## Saccharomyces cerevisiae SAS4 (Something about silencing protein 4) [Q04003]

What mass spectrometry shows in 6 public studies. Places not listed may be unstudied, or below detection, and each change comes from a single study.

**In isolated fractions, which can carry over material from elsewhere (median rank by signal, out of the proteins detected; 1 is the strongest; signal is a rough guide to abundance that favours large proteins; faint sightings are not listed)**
cultured cells, chromatin | no. 1300 of 4600 (1 study)

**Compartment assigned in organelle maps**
cytosol (UniProt gives nucleus) | yeast cells

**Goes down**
Saccharomyces cerevisiae chemostat cultures at dilution rate 0.2 per hour | nitrogen limitation (C/N 50) vs carbon limitation | 1.4x (n=2)
chromatin fraction of alpha-factor G1-arrested Saccharomyces cerevisiae cells | Zeocin vs untreated, in wild-type cells | 1.3x (n=3)

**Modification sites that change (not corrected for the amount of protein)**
S225 phosphorylation (Q04003): Saccharomyces cerevisiae wild-type cells grown in synthetic dextrose complete medium | nitrogen starvation vs exponential growth, wild type | 1.5x lower (n=6)
S407 phosphorylation (Q04003): Saccharomyces cerevisiae cells grown in synthetic dextrose complete medium | rim15 deletion vs wild type, both treated with rapamycin for 1 h | 2.3x higher (n=3)
S425 phosphorylation (Q04003): Saccharomyces cerevisiae wild-type cells grown in synthetic dextrose complete medium | nitrogen starvation vs exponential growth, wild type | 9.5x lower (n=6)